Equus caballus RPS13, Small ribosomal subunit protein uS15

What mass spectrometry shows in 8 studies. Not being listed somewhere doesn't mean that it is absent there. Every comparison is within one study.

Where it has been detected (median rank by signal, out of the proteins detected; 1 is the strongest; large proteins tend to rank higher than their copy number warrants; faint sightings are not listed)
  articular cartilage: #160 of 3000 (1 study)
  endometrium: #200 of 2000 (1 study)
  yolk sac fluid: #220 of 660 (1 study)
  deep digital flexor tendon: #650 of 3900 (1 study)
  right ventricle: #780 of 4600 (1 study)
  superficial digital flexor tendon: #810 of 4600 (1 study)
  common digital extensor tendon: #910 of 3800 (1 study)
  left ventricle: #970 of 3600 (2 studies, 600 to 1300)
  myofibroblasts: #930 of 3200 (1 study)
  right atrium: #1200 of 3900 (2 studies, 700 to 1700)
  left atrium: #1200 of 3100 (3 studies, 710 to 1500)